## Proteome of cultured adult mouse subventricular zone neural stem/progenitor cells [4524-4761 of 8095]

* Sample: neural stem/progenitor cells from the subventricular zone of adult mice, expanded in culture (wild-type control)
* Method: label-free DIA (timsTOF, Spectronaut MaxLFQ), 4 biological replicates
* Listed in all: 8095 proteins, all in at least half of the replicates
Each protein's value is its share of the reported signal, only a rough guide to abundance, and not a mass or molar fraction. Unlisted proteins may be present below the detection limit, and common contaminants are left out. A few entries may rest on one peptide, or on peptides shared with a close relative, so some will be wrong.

gene	accession	protein	amount (ppm)	found in
Nsd3	Q6P2L6	Histone-lysine N-methyltransferase NSD3	17	4/4
Ccnh	Q61458	Cyclin-H	17	4/4
Cdc26	Q99JP4	Anaphase-promoting complex subunit CDC26	17	4/4
Ddx28	Q9CWT6	Probable ATP-dependent RNA helicase DDX28	17	4/4
Cks2	P56390	Cyclin-dependent kinases regulatory subunit 2	17	4/4
Lipa	Q9Z0M5	Lysosomal acid lipase/cholesteryl ester hydrolase	17	4/4
Abhd5	Q9DBL9	1-acylglycerol-3-phosphate O-acyltransferase ABHD5	17	4/4
Nsun4	Q9CZ57	5-cytosine rRNA methyltransferase NSUN4	17	4/4
Slc33a1	Q99J27	Acetyl-coenzyme A transporter 1	17	4/4
Rpf1	Q7TND5	Ribosome production factor 1	16	4/4
Dock11	A2AF47	Dedicator of cytokinesis protein 11	16	4/4
Smg9	Q9DB90	Nonsense-mediated mRNA decay factor SMG9	16	4/4
Mrtfb	P59759	Myocardin-related transcription factor B	16	4/4
Srebf2	Q3U1N2	Sterol regulatory element-binding protein 2	16	4/4
Fbxo21	Q8VDH1	F-box only protein 21	16	4/4
Med27	Q9DB40	Mediator of RNA polymerase II transcription subunit 27	16	4/4
Zbtb20	Q8K0L9	Zinc finger and BTB domain-containing protein 20	16	4/4
Zfp36l1	P23950	mRNA decay activator protein ZFP36L1	16	4/4
Ift27	Q9D0P8	Intraflagellar transport protein 27 homolog	16	4/4
Mrpl32	Q9DCI9	Large ribosomal subunit protein bL32m	16	4/4
Actbl2	Q8BFZ3	Beta-actin-like protein 2	16	4/4
Rgs7	O54829	Regulator of G-protein signaling 7	16	4/4
Pcmtd2	Q8BHD8	Protein-L-isoaspartate O-methyltransferase domain-containing protein 2	16	4/4
Stx18	Q8VDS8	Syntaxin-18	16	4/4
Gtf2a1	Q99PM3	Transcription initiation factor IIA subunit 1	16	4/4
Apoe	P08226	Apolipoprotein E	16	4/4
Traf3	Q60803	TNF receptor-associated factor 3	16	4/4
Chst11	Q9JME2	Carbohydrate sulfotransferase 11	16	4/4
Snx8	Q8CFD4	Sorting nexin-8	16	4/4
Pym1	Q8CHP5	Partner of Y14 and mago	16	4/4
Antxr1	Q9CZ52	Anthrax toxin receptor 1	16	4/4
Trpc4ap	Q9JLV2	Short transient receptor potential channel 4-associated protein	16	4/4
Ube3b	Q9ES34	Ubiquitin-protein ligase E3B	16	4/4
Mrpl30	Q9D7N6	Large ribosomal subunit protein uL30m	16	4/4
Ccdc50	Q810U5	Coiled-coil domain-containing protein 50	16	4/4
Trmt61a	Q80XC2	tRNA (adenine(58)-N(1))-methyltransferase catalytic subunit TRMT61A	16	4/4
Tasor2	Q5DTT3	Protein TASOR 2	16	4/4
Anxa7	Q07076	Annexin A7	16	4/4
Cnot8	Q9D8X5	CCR4-NOT transcription complex subunit 8	16	4/4
Spon1	Q8VCC9	Spondin-1	16	4/4
Hdgfl3	Q9JMG7	Hepatoma-derived growth factor-related protein 3	16	4/4
Slc29a1	Q9JIM1	Equilibrative nucleoside transporter 1	16	4/4
Plekhg5	Q66T02	Pleckstrin homology domain-containing family G member 5	16	4/4
Adam9	Q61072	Disintegrin and metalloproteinase domain-containing protein 9	16	4/4
Nr2f1	Q60632	COUP transcription factor 1	16	4/4
Q922M7	Q922M7	Ashwin	16	4/4
Ift57	Q8BXG3	Intraflagellar transport protein 57 homolog	16	4/4
Tmem65	Q4VAE3	Transmembrane protein 65	16	4/4
H1-2	P15864	Histone H1.2	16	4/4
Nuf2	Q99P69	Kinetochore protein Nuf2	16	4/4
Tg	O08710	Thyroglobulin	16	4/4
Ppan	Q91YU8	Suppressor of SWI4 1 homolog	16	4/4
Efr3a	Q8BG67	Protein EFR3 homolog A	16	4/4
Crbn	Q8C7D2	Protein cereblon	16	4/4
Cadm1	Q8R5M8	Cell adhesion molecule 1	16	4/4
Gar1	Q9CY66	H/ACA ribonucleoprotein complex subunit 1	16	4/4
Bcs1l	Q9CZP5	Mitochondrial chaperone BCS1	16	4/4
Hmgn5	Q9JL35	High mobility group nucleosome-binding domain-containing protein 5	16	4/4
Ttc21b	Q0HA38	Tetratricopeptide repeat protein 21B	16	4/4
Lipe	P54310	Hormone-sensitive lipase	16	4/4
Tatdn1	Q6P8M1	Deoxyribonuclease TATDN1	16	4/4
Dsn1	Q9CYC5	Kinetochore-associated protein DSN1 homolog	16	4/4
Mtmr1	Q9Z2C4	Phosphatidylinositol-3-phosphate phosphatase MTMR1	16	4/4
Nfrkb	Q6PIJ4	Nuclear factor related to kappa-B-binding protein	16	4/4
Tle6	Q9WVB3	Transducin-like enhancer protein 6	16	4/4
Fsd1l	Q8BYN5	FSD1-like protein	16	4/4
Ccdc127	Q3TC33	Coiled-coil domain-containing protein 127	16	4/4
Mettl14	Q3UIK4	N(6)-adenosine-methyltransferase non-catalytic subunit METTL14	16	4/4
Eif4ebp2	P70445	Eukaryotic translation initiation factor 4E-binding protein 2	16	4/4
Il18	P70380	Interleukin-18	16	4/4
Rab3ip	Q68EF0	Rab-3A-interacting protein	16	4/4
Tfcp2	Q9ERA0	Alpha-globin transcription factor CP2	16	4/4
Zmat2	Q9CPW7	Zinc finger matrin-type protein 2	16	4/4
Ei24	Q61070	Etoposide-induced protein 2.4	16	4/4
Tjap1	Q9DCD5	Tight junction-associated protein 1	16	4/4
Vkorc1	Q9CRC0	Vitamin K epoxide reductase complex subunit 1	16	4/4
Nxt1	Q9QZV9	NTF2-related export protein 1	16	4/4
Arsa	P50428	Arylsulfatase A	16	4/4
Stau2	Q8CJ67	Double-stranded RNA-binding protein Staufen homolog 2	16	4/4
Eif4enif1	Q9EST3	Eukaryotic translation initiation factor 4E transporter	16	4/4
Yif1b	Q9CX30	Protein YIF1B	16	4/4
Tp53rkb	Q99PW4	EKC/KEOPS complex subunit Tp53rkb	16	4/4
Tmem132a	Q922P8	Transmembrane protein 132A	16	4/4
Nfkb1	P25799	Nuclear factor NF-kappa-B p105 subunit	16	4/4
Prkab2	Q6PAM0	5'-AMP-activated protein kinase subunit beta-2	16	4/4
Ddx55	Q6ZPL9	ATP-dependent RNA helicase DDX55	16	4/4
Rrp1b	Q91YK2	Ribosomal RNA processing protein 1 homolog B	16	4/4
Nadk	P58058	NAD kinase	16	4/4
Ubac2	Q8R1K1	Ubiquitin-associated domain-containing protein 2	16	4/4
Otud7b	B2RUR8	OTU domain-containing protein 7B	16	4/4
Vps72	Q62481	Vacuolar protein sorting-associated protein 72 homolog	16	4/4
Mrpl40	Q9Z2Q5	Large ribosomal subunit protein mL40	16	4/4
Cars2	Q8BYM8	Probable cysteine--tRNA ligase, mitochondrial	16	4/4
Amotl1	Q9D4H4	Angiomotin-like protein 1	16	4/4
Orc1	Q9Z1N2	Origin recognition complex subunit 1	16	4/4
Cbx4	O55187	E3 SUMO-protein ligase CBX4	16	4/4
Brms1l	Q3U1T3	Breast cancer metastasis-suppressor 1-like protein	16	4/4
Ing3	Q8VEK6	Inhibitor of growth protein 3	16	4/4
Surf1	P09925	Surfeit locus protein 1	16	4/4
Cln5	Q3UMW8	Bis(monoacylglycero)phosphate synthase CLN5	16	4/4
Pip4k2c	Q91XU3	Phosphatidylinositol 5-phosphate 4-kinase type-2 gamma	16	4/4
Mllt11	P97783	Protein AF1q	16	4/4
Spry2	Q9QXV8	Protein sprouty homolog 2	16	4/4
Hycc1	Q6P9N1	Hyccin	16	4/4
Pip4k2a	O70172	Phosphatidylinositol 5-phosphate 4-kinase type-2 alpha	16	4/4
Slc30a9	Q5IRJ6	Proton-coupled zinc antiporter SLC30A9, mitochondrial	16	4/4
Gstm7	Q80W21	Glutathione S-transferase Mu 7	16	4/4
Rc3h1	Q4VGL6	Roquin-1	16	4/4
Coq4	Q8BGB8	Ubiquinone biosynthesis protein COQ4 homolog, mitochondrial	16	4/4
Ggct	Q9D7X8	Gamma-glutamylcyclotransferase	16	4/4
Sdhd	Q9CXV1	Succinate dehydrogenase [ubiquinone] cytochrome b small subunit, mitochondrial	16	4/4
Tradd	Q3U0V2	Tumor necrosis factor receptor type 1-associated DEATH domain protein	16	4/4
Pggt1b	Q8BUY9	Geranylgeranyl transferase type-1 subunit beta	16	4/4
Timm17a	Q9Z0V8	Mitochondrial import inner membrane translocase subunit Tim17-A	16	4/4
Asap1	Q9QWY8	Arf-GAP with SH3 domain, ANK repeat and PH domain-containing protein 1	16	4/4
Extl2	Q9ES89	Exostosin-like 2	16	4/4
Cutc	Q9D8X1	Copper homeostasis protein cutC homolog	15	4/4
Cr1l	Q64735	Complement component receptor 1-like protein	15	4/4
Ppm1l	Q8BHN0	Protein phosphatase 1L	15	4/4
Med25	Q8VCB2	Mediator of RNA polymerase II transcription subunit 25	15	4/4
Ube2q2	Q8K2Z8	Ubiquitin-conjugating enzyme E2 Q2	15	4/4
Stxbp4	Q9WV89	Syntaxin-binding protein 4	15	4/4
Mrm3	Q5ND52	rRNA methyltransferase 3, mitochondrial	15	4/4
Ntpcr	Q9CQA9	Cancer-related nucleoside-triphosphatase homolog	15	4/4
Ten1	Q9D7K2	CST complex subunit TEN1	15	4/4
Thap11	Q9JJD0	THAP domain-containing protein 11	15	4/4
Cert1	Q9EQG9	Ceramide transfer protein	15	4/4
Mien1	Q9CQ86	Migration and invasion enhancer 1	15	4/4
Ndufaf4	Q9D1H6	NADH dehydrogenase [ubiquinone] 1 alpha subcomplex assembly factor 4	15	4/4
Gon4l	Q9DB00	GON-4-like protein	15	4/4
Ghitm	Q91VC9	Growth hormone-inducible transmembrane protein	15	4/4
Ccdc43	Q9CR29	Coiled-coil domain-containing protein 43	15	4/4
Smg7	Q5RJH6	Nonsense-mediated mRNA decay factor SMG7	15	4/4
Rgs12	Q8CGE9	Regulator of G-protein signaling 12	15	4/4
Rab23	P35288	Ras-related protein Rab-23	15	4/4
Mbd2	Q9Z2E1	Methyl-CpG-binding domain protein 2	15	4/4
Cstf2t	Q8C7E9	Cleavage stimulation factor subunit 2 tau variant	15	4/4
Ttc7b	E9Q6P5	Tetratricopeptide repeat protein 7B	15	4/4
Map4k3	Q99JP0	Mitogen-activated protein kinase kinase kinase kinase 3	15	4/4
Cntn1	P12960	Contactin-1	15	4/4
Ric1	Q69ZJ7	Guanine nucleotide exchange factor subunit RIC1	15	4/4
Coq8b	Q566J8	Atypical kinase COQ8B, mitochondrial	15	4/4
Lsm1	Q8VC85	U6 snRNA-associated Sm-like protein LSm1	15	4/4
Slc25a46	Q9CQS4	Mitochondrial outer membrane protein SLC25A46	15	4/4
Atxn7l3b	Q3UD01	Ataxin-7-like protein 3B	15	4/4
Q3U6N9	Q3U6N9	UPF0488 protein C8orf33 homolog	15	4/4
Lamtor3	O88653	Ragulator complex protein LAMTOR3	15	4/4
Msrb3	Q8BU85	Methionine-R-sulfoxide reductase B3, mitochondrial	15	4/4
Lig4	Q8BTF7	DNA ligase 4	15	4/4
Atrnl1	Q6A051	Attractin-like protein 1	15	4/4
Neto2	Q8BNJ6	Neuropilin and tolloid-like protein 2	15	4/4
Ubap1	Q8BH48	Ubiquitin-associated protein 1	15	4/4
Fhod1	Q6P9Q4	FH1/FH2 domain-containing protein 1	15	4/4
Creg1	O88668	Protein CREG1	15	4/4
Cc2d1a	Q8K1A6	Coiled-coil and C2 domain-containing protein 1A	15	4/4
Tecpr1	Q80VP0	Tectonin beta-propeller repeat-containing protein 1	15	4/4
Plekha2	Q9ERS5	Pleckstrin homology domain-containing family A member 2	15	4/4
Pcdhga4	Q91XY4	Protocadherin gamma-A4	15	4/4
Naa16	Q9DBB4	N-alpha-acetyltransferase 16, NatA auxiliary subunit	15	4/4
Mtmr9	Q9Z2D0	Myotubularin-related protein 9	15	4/4
Gemin2	Q9CQQ4	Gem-associated protein 2	15	4/4
Pnpla2	Q8BJ56	Patatin-like phospholipase domain-containing protein 2	15	4/4
Trappc5	Q9CQA1	Trafficking protein particle complex subunit 5	15	4/4
Agap3	Q8VHH5	Arf-GAP with GTPase, ANK repeat and PH domain-containing protein 3	15	4/4
Daam1	Q8BPM0	Disheveled-associated activator of morphogenesis 1	15	4/4
Panx1	Q9JIP4	Pannexin-1	15	4/4
Znf830	Q8R1N0	Zinc finger protein 830	15	4/4
Slc30a7	Q9JKN1	Zinc transporter 7	15	4/4
Tor3a	Q9ER38	Torsin-3A	15	4/4
Smg6	P61406	Telomerase-binding protein EST1A	15	4/4
Clptm1l	Q8BXA5	Lipid scramblase CLPTM1L	15	4/4
Daxx	O35613	Death domain-associated protein 6	15	4/4
Eeig2	Q8BQS4	EEIG family member 2	15	4/4
Tax1bp1	Q3UKC1	Tax1-binding protein 1 homolog	15	4/4
Prrx1	P63013	Paired mesoderm homeobox protein 1	15	4/4
Cdkn2aipnl	Q9D211	CDKN2AIP N-terminal-like protein	15	4/4
Fyco1	Q8VDC1	FYVE and coiled-coil domain-containing protein 1	15	4/4
Dph6	Q9CQ28	Diphthine--ammonia ligase	15	4/4
Abtb2	Q7TQI7	Ankyrin repeat and BTB/POZ domain-containing protein 2	15	4/4
Letmd1	Q924L1	LETM1 domain-containing protein 1	15	4/4
Trip10	Q8CJ53	Cdc42-interacting protein 4	15	4/4
Alkbh3	Q8K1E6	Alpha-ketoglutarate-dependent dioxygenase alkB homolog 3	15	4/4
Lfng	O09010	Beta-1,3-N-acetylglucosaminyltransferase lunatic fringe	15	4/4
Tsc22d4	Q9EQN3	TSC22 domain family protein 4	15	4/4
Gfer	P56213	FAD-linked sulfhydryl oxidase ALR	15	4/4
Efhd2	Q9D8Y0	EF-hand domain-containing protein D2	15	4/4
Mgat5	Q8R4G6	Alpha-1,6-mannosylglycoprotein 6-beta-N-acetylglucosaminyltransferase A	15	4/4
Bud23	Q9CY21	18S rRNA (guanine-N(7))-methyltransferase	15	4/4
Gcc1	Q9D4H2	GRIP and coiled-coil domain-containing protein 1	15	4/4
Sqor	Q9R112	Sulfide:quinone oxidoreductase, mitochondrial	15	4/4
Sgpp1	Q9JI99	Sphingosine-1-phosphate phosphatase 1	15	4/4
Itfg1	Q99KW9	T-cell immunomodulatory protein	15	4/4
Tlk1	Q8C0V0	Serine/threonine-protein kinase tousled-like 1	15	4/4
Tysnd1	Q9DBA6	Peroxisomal leader peptide-processing protease	15	4/4
Golt1b	Q9CR60	Vesicle transport protein GOT1B	15	4/4
Fam83d	Q9D7I8	Protein FAM83D	15	4/4
Capns2	Q9D7J7	Calpain small subunit 2	15	3/4
mt-Nd3	P03899	NADH-ubiquinone oxidoreductase chain 3	15	4/4
Ing4	Q8C0D7	Inhibitor of growth protein 4	15	4/4
Syn1	O88935	Synapsin-1	15	4/4
Znf280c	Q6P3Y5	Zinc finger protein 280C	15	4/4
Ube2j1	Q9JJZ4	Ubiquitin-conjugating enzyme E2 J1	15	4/4
Nr2c2	P49117	Nuclear receptor subfamily 2 group C member 2	15	4/4
Rab4a	P56371	Ras-related protein Rab-4A	15	4/4
Ergic2	Q9CR89	Endoplasmic reticulum-Golgi intermediate compartment protein 2	15	4/4
Ror2	Q9Z138	Tyrosine-protein kinase transmembrane receptor ROR2	15	4/4
Rabgap1l	A6H6A9	Rab GTPase-activating protein 1-like	15	4/4
Ripk1	Q60855	Receptor-interacting serine/threonine-protein kinase 1	15	4/4
Dpm3	Q9D1Q4	Dolichol-phosphate mannosyltransferase subunit 3	15	4/4
Plxna2	P70207	Plexin-A2	15	4/4
Med28	Q920D3	Mediator of RNA polymerase II transcription subunit 28	15	4/4
Timm22	Q9CQ85	Mitochondrial import inner membrane translocase subunit Tim22	15	4/4
Dnajb2	Q9QYI5	DnaJ homolog subfamily B member 2	14	4/4
Gramd4	Q8CB44	GRAM domain-containing protein 4	14	4/4
Chuk	Q60680	Inhibitor of nuclear factor kappa-B kinase subunit alpha	14	4/4
Casp9	Q8C3Q9	Caspase-9	14	4/4
Slc38a2	Q8CFE6	Sodium-coupled neutral amino acid symporter 2	14	4/4
Dnajb5	O89114	DnaJ homolog subfamily B member 5	14	4/4
Traf2	P39429	TNF receptor-associated factor 2	14	4/4
Ngdn	Q9DB96	Neuroguidin	14	4/4
Mid1	O70583	E3 ubiquitin-protein ligase Midline-1	14	4/4
Galnt10	Q6P9S7	Polypeptide N-acetylgalactosaminyltransferase 10	14	4/4
Uros	P51163	Uroporphyrinogen-III synthase	14	4/4
Rsbn1	Q80T69	Lysine-specific demethylase 9	14	4/4
Znf318	Q99PP2	Zinc finger protein 318	14	4/4
Derl1	Q99J56	Derlin-1	14	4/4
Ppp2r3d	Q9Z176	Serine/threonine-protein phosphatase 2A regulatory subunit B'' subunit delta	14	4/4
Pdzd11	Q9CZG9	PDZ domain-containing protein 11	14	4/4
Prr12	E9PYL2	Proline-rich protein 12	14	4/4
Akirin2	B1AXD8	Akirin-2	14	4/4
Baz2a	Q91YE5	Bromodomain adjacent to zinc finger domain protein 2A	14	4/4
Armh3	Q6PD19	Armadillo-like helical domain-containing protein 3	14	4/4
Dnaaf10	Q8BGF3	Dynein axonemal assembly factor 10	14	4/4
Commd1	Q8K4M5	COMM domain-containing protein 1	14	4/4
Supt4h1a/Supt4h1b	P63271	Transcription elongation factor SPT4-A	14	4/4
Rcc1l	Q9CYF5	RCC1-like G exchanging factor-like protein	14	4/4
Ccdc51	Q3URS9	Mitochondrial potassium channel	14	4/4
Ano8	Q6PB70	Anoctamin-8	14	4/4